## Pseudomonas putida cioB, Ubiquinol oxidase subunit II, cyanide insensitive

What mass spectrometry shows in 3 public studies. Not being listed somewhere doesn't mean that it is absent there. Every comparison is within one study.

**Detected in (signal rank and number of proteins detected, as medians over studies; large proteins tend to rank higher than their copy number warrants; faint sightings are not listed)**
- cultured cells  #1400 of 2000 (1 study)

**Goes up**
- 24 h vs 8 h in deepwell plates, in Pseudomonas putida KT2440 engineered strain 2595: 2.7× (n=3)
- 48 h vs 8 h in deepwell plates, in Pseudomonas putida KT2440 engineered strain 2595: 2.4× (n=3)
- 24 h vs 8 h in tubes, in Pseudomonas putida KT2440 engineered strain 2595: 37× (n=3)
- 48 h vs 8 h in tubes, in Pseudomonas putida KT2440 engineered strain 2595: 38× (n=3)
- acetate vs glucose as sole carbon source, in rhamnolipid-producing Pseudomonas putida JAG1 (KT2440 derivative) cells grown in M9 mineral medium: quantified only in Acetate (n=5)